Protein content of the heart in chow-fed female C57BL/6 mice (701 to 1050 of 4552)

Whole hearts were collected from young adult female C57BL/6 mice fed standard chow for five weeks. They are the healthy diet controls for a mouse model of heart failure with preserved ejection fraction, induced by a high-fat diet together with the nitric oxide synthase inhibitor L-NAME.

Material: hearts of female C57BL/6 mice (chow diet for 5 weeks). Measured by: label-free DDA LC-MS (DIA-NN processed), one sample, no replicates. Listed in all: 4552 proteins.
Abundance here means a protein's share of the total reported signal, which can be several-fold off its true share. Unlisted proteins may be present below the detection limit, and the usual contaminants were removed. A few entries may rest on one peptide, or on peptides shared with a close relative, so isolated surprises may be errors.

Thioredoxin reductase 2, mitochondrial (Txnrd2)	25 ppm
Cysteine desulfurase (Nfs1)	24 ppm
NADH-cytochrome b5 reductase 3 (Cyb5r3)	24 ppm
Peptidyl-prolyl cis-trans isomerase FKBP4 (Fkbp4)	24 ppm
Prostaglandin E synthase 3 (Ptges3)	24 ppm
Vesicle-associated membrane protein-associated protein A (Vapa)	24 ppm
Ankyrin repeat and SOCS box protein 6 (Asb6)	24 ppm
Isoaspartyl peptidase/L-asparaginase (Asrgl1)	24 ppm
Protein S100-A13 (S100a13)	24 ppm
Oxaloacetate tautomerase Fahd2a, mitochondrial (Fahd2a)	24 ppm
Cullin-associated NEDD8-dissociated protein 2 (Cand2)	24 ppm
Proteasome subunit alpha type-1 (Psma1)	23 ppm
Mitochondrial carrier homolog 2 (Mtch2)	23 ppm
Cardiomyopathy-associated protein 5 (Cmya5)	23 ppm
Biglycan (Bgn)	23 ppm
Elongation factor Ts, mitochondrial (Tsfm)	23 ppm
Sodium/potassium-transporting ATPase subunit alpha-2 (Atp1a2)	23 ppm
Mitochondrial peptide methionine sulfoxide reductase (Msra)	23 ppm
Serine/threonine-protein phosphatase 2A catalytic subunit alpha isoform (Ppp2ca/Ppp2cb)	23 ppm
Small muscular protein (Smpx)	22 ppm
Tubulin beta-4B chain (Tubb4b)	22 ppm
NSFL1 cofactor p47 (Nsfl1c)	22 ppm
Ferrochelatase, mitochondrial (Fech)	22 ppm
[Pyruvate dehydrogenase (acetyl-transferring)] kinase isozyme 1, mitochondrial (Pdk1)	22 ppm
Alanine aminotransferase 1 (Gpt)	22 ppm
Adenylosuccinate lyase (Adsl)	22 ppm
Eukaryotic translation initiation factor 4B (Eif4b)	22 ppm
Small ribosomal subunit protein eS1 (Rps3a)	22 ppm
SRA stem-loop-interacting RNA-binding protein, mitochondrial (Slirp)	22 ppm
Monocarboxylate transporter 1 (Slc16a1)	22 ppm
Small ribosomal subunit protein eS25 (Rps25)	22 ppm
2-methoxy-6-polyprenyl-1,4-benzoquinol methylase, mitochondrial (Coq5)	21 ppm
Tubulin-specific chaperone A (Tbca)	21 ppm
Podocalyxin (Podxl)	21 ppm
A-kinase anchor protein 12 (Akap12)	21 ppm
6-phosphogluconate dehydrogenase, decarboxylating (Pgd)	21 ppm
Collagen alpha-1(VI) chain (Col6a1)	21 ppm
Ran GTPase-activating protein 1 (Rangap1)	21 ppm
Ras-related protein Rap-1A (Rap1a/Rap1b)	21 ppm
Small ribosomal subunit protein uS2 (Rpsa)	21 ppm
Fibroblast growth factor 1 (Fgf1)	21 ppm
Large ribosomal subunit protein eL6 (Rpl6)	21 ppm
Corticosteroid-binding globulin (Serpina6)	21 ppm
Ubiquitin-like protein NEDD8 (Nedd8)	21 ppm
Adiponectin (Adipoq)	21 ppm
Protein unc-45 homolog B (Unc45b)	21 ppm
Cytoskeleton-associated protein 4 (Ckap4)	21 ppm
Aminoacyl tRNA synthase complex-interacting multifunctional protein 1 (Aimp1)	20 ppm
Transketolase (Tkt)	20 ppm
UV excision repair protein RAD23 homolog B (Rad23b)	20 ppm
Prothrombin (F2)	20 ppm
Serpin H1 (Serpinh1)	20 ppm
Tubulin alpha-1B chain (Tuba1b/Tuba1a/Tuba1c)	20 ppm
Cytoplasmic aconitate hydratase (Aco1)	20 ppm
Desmoplakin (Dsp)	20 ppm
Lysophosphatidic acid phosphatase type 6 (Acp6)	20 ppm
Protein S100-A10 (S100a10)	20 ppm
Histone H1.5 (H1-5)	20 ppm
Obg-like ATPase 1 (Ola1)	20 ppm
Epimerase family protein SDR39U1 (Sdr39u1)	20 ppm
Lamina-associated polypeptide 2, isoforms alpha/zeta (Tmpo)	20 ppm
Coiled-coil domain-containing protein 90B, mitochondrial (Ccdc90b)	20 ppm
Synaptopodin 2-like protein (Synpo2l)	19 ppm
Small ribosomal subunit protein uS13 (Rps18)	19 ppm
Metaxin-2 (Mtx2)	19 ppm
CB1 cannabinoid receptor-interacting protein 1 (Cnrip1)	19 ppm
Arsenite methyltransferase (As3mt)	19 ppm
Myosin light chain kinase 3 (Mylk3)	19 ppm
Endonuclease G, mitochondrial (Endog)	19 ppm
Calpain-2 catalytic subunit (Capn2)	19 ppm
Thioredoxin domain-containing protein 17 (Txndc17)	19 ppm
Glycine cleavage system H protein, mitochondrial (Gcsh)	19 ppm
Leucyl-cystinyl aminopeptidase (Lnpep)	19 ppm
Prostaglandin reductase-3 (Ptgr3)	19 ppm
MICOS complex subunit MIC13 (Micos13)	19 ppm
26S proteasome regulatory subunit 10B (Psmc6)	19 ppm
Nucleobindin-1 (Nucb1)	19 ppm
NADP-dependent malic enzyme (Me1)	19 ppm
Small ribosomal subunit protein eS28 (Rps28)	19 ppm
Transport and Golgi organization 2 homolog (Tango2)	18 ppm
Dipeptidase 1 (Dpep1)	18 ppm
Small ribosomal subunit protein eS4 (Rps4x)	18 ppm
Programmed cell death protein 5 (Pdcd5)	18 ppm
26S proteasome non-ATPase regulatory subunit 11 (Psmd11)	18 ppm
Protein phosphatase 1 regulatory subunit 7 (Ppp1r7)	18 ppm
EH domain-containing protein 3 (Ehd3/Ehd1)	18 ppm
Prostamide/prostaglandin F synthase (Prxl2b)	18 ppm
Proteasome subunit beta type-1 (Psmb1)	18 ppm
Cytochrome c oxidase assembly factor 7 (Coa7)	18 ppm
Mitochondrial fission process protein 1 (Mtfp1)	18 ppm
Thiosulfate sulfurtransferase (Tst)	18 ppm
Mitochondrial import receptor subunit TOM20 homolog (Tomm20)	18 ppm
Large ribosomal subunit protein P1 (Rplp1)	17 ppm
Protein-cysteine N-palmitoyltransferase HHAT-like protein (Hhatl)	17 ppm
Long-chain fatty acid transport protein 1 (Slc27a1)	17 ppm
Chloride intracellular channel protein 1 (Clic1)	17 ppm
Ras-related protein Rab-1A (Rab1a)	17 ppm
Coiled-coil-helix-coiled-coil-helix domain-containing protein 2 (Chchd2)	17 ppm
Mitochondrial import inner membrane translocase subunit Tim8 B (Timm8b)	17 ppm
Heterogeneous nuclear ribonucleoprotein A1 (Hnrnpa1/Hnrnpa3)	17 ppm
Oxidoreductase NAD-binding domain-containing protein 1 (Oxnad1)	17 ppm
Cell division control protein 42 homolog (Cdc42)	17 ppm
6-pyruvoyl tetrahydrobiopterin synthase (Pts)	17 ppm
3-oxoacyl-[acyl-carrier-protein] reductase (Cbr4)	17 ppm
Perilipin-5 (Plin5)	17 ppm
Alpha-2-antiplasmin (Serpinf2)	17 ppm
Heat shock protein beta-2 (Hspb2)	17 ppm
Vacuolar protein sorting-associated protein 35 (Vps35)	17 ppm
Cytosolic non-specific dipeptidase (Cndp2)	17 ppm
Receptor expression-enhancing protein 5 (Reep5)	17 ppm
Nicotinamide/nicotinic acid mononucleotide adenylyltransferase 3 (Nmnat3)	17 ppm
Ubiquitin-conjugating enzyme E2 K (Ube2k)	17 ppm
Succinate dehydrogenase [ubiquinone] cytochrome b small subunit, mitochondrial (Sdhd)	17 ppm
Elongation factor 1-alpha 1 (Eef1a1)	17 ppm
Homeodomain-only protein (Hopx)	17 ppm
Kelch-like protein 41 (Klhl41)	16 ppm
Protein phosphatase 1 regulatory subunit 3A (Ppp1r3a)	16 ppm
Laminin subunit beta-2 (Lamb2)	16 ppm
[Pyruvate dehydrogenase (acetyl-transferring)] kinase isozyme 4, mitochondrial (Pdk4)	16 ppm
Pterin-4-alpha-carbinolamine dehydratase 2 (Pcbd2)	16 ppm
Outer mitochondrial transmembrane helix translocase (Atad1)	16 ppm
Tubulin alpha-8 chain (Tuba8)	16 ppm
BolA-like protein 1 (Bola1)	16 ppm
Ubiquinone biosynthesis O-methyltransferase, mitochondrial (Coq3)	16 ppm
Hemoglobin subunit epsilon-Y2 (Hbb-y/Hbb-b1/Hbb-b2)	16 ppm
Microtubule-associated protein tau (Mapt)	16 ppm
Small ribosomal subunit protein uS3 (Rps3)	16 ppm
Isochorismatase domain-containing protein 1 (Isoc1)	16 ppm
T-complex protein 1 subunit epsilon (Cct5)	16 ppm
GTP-binding nuclear protein Ran (Ran)	16 ppm
Hepatoma-derived growth factor (Hdgf)	16 ppm
Alpha-methylacyl-CoA racemase (Amacr)	16 ppm
26S proteasome regulatory subunit 6B (Psmc4)	16 ppm
Target of Myb1 membrane trafficking protein (Tom1)	16 ppm
Tubulin beta-5 chain (Tubb5)	16 ppm
Ubiquitin-like protein ISG15 (Isg15)	15 ppm
NADH dehydrogenase [ubiquinone] 1 alpha subcomplex assembly factor 2 (Ndufaf2)	15 ppm
Programmed cell death 6-interacting protein (Pdcd6ip)	15 ppm
Protein phosphatase 1A (Ppm1a)	15 ppm
PALM2-AKAP2 fusion protein (Pakap)	15 ppm
Transforming protein RhoA (Rhoa/Rhoc)	15 ppm
ATP-dependent Clp protease proteolytic subunit, mitochondrial (Clpp)	15 ppm
Trans-1,2-dihydrobenzene-1,2-diol dehydrogenase (Dhdh)	15 ppm
Prolyl endopeptidase (Prep)	15 ppm
Proteasome subunit beta type-2 (Psmb2)	15 ppm
Clathrin light chain A (Clta)	15 ppm
Large ribosomal subunit protein uL4 (Rpl4)	15 ppm
Tubulin beta-2A chain (Tubb2a/Tubb3/Tubb2b/…)	15 ppm
Protein CDV3 (Cdv3)	15 ppm
26S proteasome non-ATPase regulatory subunit 2 (Psmd2)	15 ppm
Cytochrome b-c1 complex subunit 10 (Uqcr11)	15 ppm
Secernin-3 (Scrn3)	15 ppm
Ribosome-binding protein 1 (Rrbp1)	15 ppm
Caprin-1 (Caprin1)	15 ppm
Corrinoid adenosyltransferase MMAB (Mmab)	15 ppm
Complement factor H (Cfh)	15 ppm
NADH dehydrogenase [ubiquinone] 1 alpha subcomplex subunit 11 (Ndufa11)	15 ppm
NADH dehydrogenase [ubiquinone] 1 alpha subcomplex assembly factor 3 (Ndufaf3)	15 ppm
Mitochondrial potassium channel ATP-binding subunit (Abcb8)	15 ppm
Medium-chain acyl-CoA ligase ACSF2, mitochondrial (Acsf2)	14 ppm
Xanthine dehydrogenase/oxidase (Xdh)	14 ppm
Peptidyl-prolyl cis-trans isomerase D (Ppid)	14 ppm
Reticulon-2 (Rtn2)	14 ppm
Small ribosomal subunit protein uS5 (Rps2)	14 ppm
Guanine deaminase (Gda)	14 ppm
Talin-2 (Tln2)	14 ppm
Peptidyl-prolyl cis-trans isomerase B (Ppib)	14 ppm
Actin-related protein 3 (Actr3)	14 ppm
Aspartate--tRNA ligase, cytoplasmic (Dars1)	14 ppm
Iron-sulfur cluster co-chaperone protein HscB (Hscb)	14 ppm
Collagen alpha-2(VI) chain (Col6a2)	14 ppm
Voltage-gated monoatomic cation channel TMEM109 (Tmem109)	14 ppm
Serine hydroxymethyltransferase, mitochondrial (Shmt2)	14 ppm
Alpha-1-syntrophin (Snta1)	14 ppm
Inosine triphosphate pyrophosphatase (Itpa)	14 ppm
Nucleosome assembly protein 1-like 4 (Nap1l4)	14 ppm
14-3-3 protein theta (Ywhaq)	14 ppm
Transcription factor BTF3 homolog 4 (Btf3l4)	14 ppm
Mitochondrial import receptor subunit TOM70 (Tomm70)	14 ppm
Insulin-degrading enzyme (Ide)	14 ppm
Ras-related C3 botulinum toxin substrate 2 (Rac2/Rac1/Rac3)	14 ppm
Heterogeneous nuclear ribonucleoprotein M (Hnrnpm)	14 ppm
Glutathione S-transferase 3, mitochondrial (Mgst3)	14 ppm
Retinal dehydrogenase 2 (Aldh1a2/Aldh1b1/Aldh1a7/…)	13 ppm
F-actin-capping protein subunit alpha-2 (Capza2)	13 ppm
Saccharopine dehydrogenase-like oxidoreductase (Sccpdh)	13 ppm
CapZ-interacting protein (Rcsd1)	13 ppm
Methionine-R-sulfoxide reductase B3, mitochondrial (Msrb3)	13 ppm
COX assembly mitochondrial protein 2 homolog (Cmc2)	13 ppm
Collagen alpha-1(XV) chain (Col15a1)	13 ppm
Scaffold protein ILK (Ilk)	13 ppm
Trifunctional purine biosynthetic protein adenosine-3 (Gart)	13 ppm
ADP-ribosylation factor 1 (Arf1/Arf2/Arf3)	13 ppm
cAMP-regulated phosphoprotein 19 (Arpp19)	13 ppm
Dynein light chain 2, cytoplasmic (Dynll2)	13 ppm
G-protein-signaling modulator 1 (Gpsm1)	13 ppm
Meiosis-specific coiled-coil domain-containing protein MEIOC (Meioc)	13 ppm
Glycerol-3-phosphate phosphatase (Pgp)	13 ppm
Small ribosomal subunit protein uS4 (Rps9)	13 ppm
Kynurenine--oxoglutarate transaminase 1 (Kyat1)	13 ppm
Ezrin (Ezr)	13 ppm
Enoyl-[acyl-carrier-protein] reductase, mitochondrial (Mecr)	13 ppm
Serine protease HTRA2, mitochondrial (Htra2)	13 ppm
Mitochondrial coenzyme A diphosphatase NUDT8 (Nudt8)	13 ppm
Myosin regulatory light chain 2, atrial isoform (Myl7)	13 ppm
AFG1-like ATPase (Afg1l)	13 ppm
Small COPII coat GTPase SAR1B (Sar1b)	13 ppm
Ras GTPase-activating protein-binding protein 1 (G3bp1)	13 ppm
Myosin regulatory light chain 11 (Myl11)	13 ppm
Complement component receptor 1-like protein (Cr1l)	13 ppm
FAD-linked sulfhydryl oxidase ALR (Gfer)	13 ppm
Lysosome membrane protein 2 (Scarb2)	13 ppm
Peroxisomal multifunctional enzyme type 2 (Hsd17b4)	13 ppm
Aldo-keto reductase family 1 member A1 (Akr1a1)	13 ppm
Haloacid dehalogenase-like hydrolase domain-containing protein 2 (Hdhd2)	13 ppm
Beta-sarcoglycan (Sgcb)	13 ppm
3-mercaptopyruvate sulfurtransferase (Mpst)	13 ppm
Lysosome-associated membrane glycoprotein 2 (Lamp2)	12 ppm
Iron-sulfur cluster assembly enzyme ISCU (Iscu)	12 ppm
Peroxisomal acyl-coenzyme A oxidase 1 (Acox1)	12 ppm
Large ribosomal subunit protein uL11 (Rpl12)	12 ppm
Far upstream element-binding protein 2 (Khsrp)	12 ppm
Heterogeneous nuclear ribonucleoprotein Q (Syncrip)	12 ppm
Large ribosomal subunit protein uL30 (Rpl7)	12 ppm
Lamin-B2 (Lmnb2)	12 ppm
Glycine--tRNA ligase (Gars1)	12 ppm
Guanine nucleotide-binding protein G(i) subunit alpha-2 (Gnai2)	12 ppm
Sulfide:quinone oxidoreductase, mitochondrial (Sqor)	12 ppm
Immunoglobulin heavy constant gamma 2B (Ighg2b)	12 ppm
Inter alpha-trypsin inhibitor, heavy chain 4 (Itih4)	12 ppm
Ubiquitin carboxyl-terminal hydrolase isozyme L3 (Uchl3)	12 ppm
Glutathione S-transferase Mu 7 (Gstm7)	12 ppm
F-actin-capping protein subunit beta (Capzb)	12 ppm
Proteasome activator complex subunit 2 (Psme2)	12 ppm
Very-long-chain (3R)-3-hydroxyacyl-CoA dehydratase 1 (Hacd1)	12 ppm
Peroxisomal biogenesis factor 19 (Pex19)	12 ppm
Calpain small subunit 1 (Capns1)	12 ppm
Monoglyceride lipase (Mgll)	12 ppm
Serine/threonine-protein kinase OSR1 (Oxsr1)	12 ppm
Clustered mitochondria protein homolog (Cluh)	12 ppm
Serine/threonine-protein phosphatase PP1-gamma catalytic subunit (Ppp1cc/Ppp1cb/Ppp1ca)	12 ppm
UV excision repair protein RAD23 homolog A (Rad23a/Rad23b)	12 ppm
GTP-binding nuclear protein Ran, testis-specific isoform (Rasl2-9/Ran)	12 ppm
2-oxoisovalerate dehydrogenase subunit beta, mitochondrial (Bckdhb)	12 ppm
RNA-splicing ligase RtcB homolog (Rtcb)	11 ppm
Afamin (Afm)	11 ppm
Dihydropyrimidinase-related protein 3 (Dpysl3)	11 ppm
Clathrin light chain B (Cltb)	11 ppm
Ubiquitin-associated protein 2-like (Ubap2l)	11 ppm
TOM1-like protein 2 (Tom1l2)	11 ppm
Caveolin-3 (Cav3)	11 ppm
L-2-hydroxyglutarate dehydrogenase, mitochondrial (L2hgdh)	11 ppm
Mitochondrial import inner membrane translocase subunit TIM50 (Timm50)	11 ppm
Electron transfer flavoprotein regulatory factor 1 (Etfrf1)	11 ppm
T-complex protein 1 subunit zeta (Cct6a)	11 ppm
Eukaryotic initiation factor 4A-I (Eif4a1/Eif4a2)	11 ppm
Fermitin family homolog 2 (Fermt2)	11 ppm
CCHC-type zinc finger nucleic acid binding protein (Cnbp)	11 ppm
Heterogeneous nuclear ribonucleoprotein L (Hnrnpl)	11 ppm
Nidogen-2 (Nid2)	11 ppm
Popeye domain-containing protein 1 (Popdc1)	11 ppm
Dynein light chain roadblock-type 1 (Dynlrb1)	11 ppm
Nuclear migration protein nudC (Nudc)	11 ppm
Cysteine and glycine-rich protein 1 (Csrp1)	11 ppm
Tubulin polymerization-promoting protein family member 3 (Tppp3)	11 ppm
Single-stranded DNA-binding protein, mitochondrial (Ssbp1)	11 ppm
von Willebrand factor A domain-containing protein 5A (Vwa5a)	11 ppm
Four and a half LIM domains protein 1 (Fhl1)	11 ppm
Elongin-C (Eloc)	11 ppm
Sorbitol dehydrogenase (Sord)	11 ppm
Putative hydrolase DDAH2 (Ddah2)	11 ppm
Ubiquitin carboxyl-terminal hydrolase 14 (Usp14)	11 ppm
Complement factor D (Cfd)	11 ppm
Bifunctional glutamate/proline--tRNA ligase (Eprs1)	11 ppm
Annexin A7 (Anxa7)	11 ppm
Large ribosomal subunit protein uL22 (Rpl17)	11 ppm
Small ribosomal subunit protein mS31 (Mrps31)	11 ppm
28 kDa heat- and acid-stable phosphoprotein (Pdap1)	11 ppm
Small ribosomal subunit protein eS10 (Rps10)	11 ppm
Calpastatin (Cast)	11 ppm
Complex III assembly factor LYRM7 (Lyrm7)	11 ppm
Sorcin (Sri)	11 ppm
Lysosome-associated membrane glycoprotein 1 (Lamp1)	11 ppm
GTPase IMAP family member 4 (Gimap4)	11 ppm
Catenin beta-1 (Ctnnb1)	11 ppm
Proteasome subunit alpha type-8 (Psma8/Psma7)	11 ppm
26S proteasome non-ATPase regulatory subunit 8 (Psmd8)	10 ppm
Histone H2A.Z (H2az1/H2az2)	10 ppm
Mitochondrial transcription rescue factor 1 (Mtres1)	10 ppm
Myocardial zonula adherens protein (Myzap)	10 ppm
Tryptophan--tRNA ligase, cytoplasmic (Wars1)	10 ppm
T-complex protein 1 subunit eta (Cct7)	10 ppm
Ras-related protein Rab-1B (Rab1b)	10 ppm
Serine protease inhibitor A3C (Serpina3c/Serpina3g/Serpina3f/…)	10 ppm
Ras-related protein Rab-10 (Rab10)	10 ppm
Prothymosin alpha (Ptma)	10 ppm
Cytochrome b (Mt-Cyb)	10 ppm
Proteasome subunit beta type-6 (Psmb6)	10 ppm
3'(2'),5'-bisphosphate nucleotidase 1 (Bpnt1)	10 ppm
Apolipoprotein C-I (Apoc1)	10 ppm
Eukaryotic translation initiation factor 3 subunit A (Eif3a)	10 ppm
Heterogeneous nuclear ribonucleoprotein H2 (Hnrnph2/Hnrnph1)	10 ppm
Synaptopodin-2 (Synpo2)	10 ppm
Ubiquitin carboxyl-terminal hydrolase isozyme L1 (Uchl1)	10 ppm
Prolargin (Prelp)	10 ppm
Transcriptional activator protein Pur-alpha (Pura)	9.9 ppm
T-complex protein 1 subunit delta (Cct4)	9.9 ppm
Platelet-activating factor acetylhydrolase IB subunit alpha2 (Pafah1b2)	9.9 ppm
Epiplakin (Eppk1)	9.9 ppm
T-complex protein 1 subunit alpha (Tcp1)	9.9 ppm
Bifunctional phosphoribosylaminoimidazole carboxylase/phosphoribosylaminoimidazole succinocarboxamide synthetase (Paics)	9.9 ppm
Hypoxanthine-guanine phosphoribosyltransferase (Hprt1)	9.8 ppm
Phosphomannomutase 2 (Pmm2)	9.8 ppm
NEDD8-conjugating enzyme Ubc12 (Ube2m)	9.8 ppm
Delta-sarcoglycan (Sgcd)	9.7 ppm
Serine/arginine-rich splicing factor 1 (Srsf1)	9.7 ppm
Protein LYRIC (Mtdh)	9.7 ppm
Ig gamma-1 chain C region, membrane-bound form (Ighg1)	9.7 ppm
Protein phosphatase 1 regulatory subunit 12A (Ppp1r12a)	9.6 ppm
ATP-dependent 6-phosphofructokinase, liver type (Pfkl/Pfkm)	9.6 ppm
eIF5-mimic protein 1 (Bzw2)	9.6 ppm
Alpha-2-macroglobulin receptor-associated protein (Lrpap1)	9.5 ppm
Phospholipid hydroperoxide glutathione peroxidase GPX4 (Gpx4)	9.5 ppm
Purine nucleoside phosphorylase (Pnp)	9.5 ppm
Far upstream element-binding protein 1 (Fubp1)	9.4 ppm
Histidine-rich glycoprotein (Hrg)	9.4 ppm
Y-box-binding protein 3 (Ybx3/Ybx2/Ybx1)	9.4 ppm
Charged multivesicular body protein 4b (Chmp4b)	9.3 ppm
Annexin A1 (Anxa1)	9.3 ppm
Vesicular integral-membrane protein VIP36 (Lman2)	9.3 ppm
Hypoxia up-regulated protein 1 (Hyou1)	9.3 ppm
Glutaredoxin-1 (Glrx)	9.3 ppm
Ubiquitin-conjugating enzyme E2 T (Ube2t/Ube2n)	9.1 ppm
Complement factor B (Cfb)	9 ppm
Kinase suppressor of Ras 2 (Ksr2)	9 ppm
E3 ubiquitin-protein ligase RNF114 (Rnf114)	9 ppm
Torsin-1A-interacting protein 1 (Tor1aip1)	9 ppm
Methylthioribulose-1-phosphate dehydratase (Apip)	9 ppm
Aminopeptidase B (Rnpep)	9 ppm
LIM and SH3 domain protein 1 (Lasp1)	8.9 ppm
Proliferation-associated protein 2G4 (Pa2g4)	8.9 ppm
Cytoplasmic dynein 1 light intermediate chain 1 (Dync1li1)	8.8 ppm
ATP synthase mitochondrial F1 complex assembly factor 1 (Atpaf1)	8.8 ppm
Hematopoietic progenitor cell antigen CD34 (Cd34)	8.8 ppm
Small ubiquitin-related modifier 3 (Sumo3/Sumo2)	8.8 ppm
Tetratricopeptide repeat protein 38 (Ttc38)	8.7 ppm
Prefoldin subunit 6 (Pfdn6)	8.7 ppm
SAP domain-containing ribonucleoprotein (Sarnp)	8.7 ppm
RNA transcription, translation and transport factor protein (RTRAF)	8.7 ppm
Delta-aminolevulinic acid dehydratase (Alad)	8.7 ppm